## SGCG (Gamma-sarcoglycan) in Sus scrofa [A0A480ZTL0]

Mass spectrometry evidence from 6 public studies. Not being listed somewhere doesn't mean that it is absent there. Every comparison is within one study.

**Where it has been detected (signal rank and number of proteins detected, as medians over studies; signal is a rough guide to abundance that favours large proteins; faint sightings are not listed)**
right ventricle — no. 650 of 5000 (1 study)
left atrium — no. 710 of 5200 (1 study)
left ventricle — no. 720 of 5000 (1 study)
right atrium — no. 760 of 5200 (1 study)
heart left ventricle — no. 970 of 3500 (1 study)
fermented sausage (Sus scrofa with Lactococcus lactis) — no. 730 of 1900 (1 study)
heart — no. 830 of 2400 (1 study)
skeletal muscle — no. 520 of 780 (1 study)
skeletal muscle — no. 1100 of 3000 (1 study)

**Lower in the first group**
Duchenne muscular dystrophy model (DMD exon 52 deletion) vs wild type [skeletal muscle (tibialis cranialis) of 3.5-month-old pigs]: 3.4x (n=3)